KIF3A (Kinesin-like protein) in Gallus gallus

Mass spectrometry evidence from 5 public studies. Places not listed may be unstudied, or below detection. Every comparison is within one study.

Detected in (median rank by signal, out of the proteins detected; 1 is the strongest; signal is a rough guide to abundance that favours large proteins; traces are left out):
- brain: #1400 of 6300 (1 study)
- DT40 cells: #2000 of 6100 (1 study)
- midbrain: #2200 of 5800 (1 study)
- chondrogenic micromass culture: #2700 of 5900 (1 study)
- bursa of Fabricius (Gallus gallus with Reticuloendotheliosis virus): #3600 of 5600 (1 study)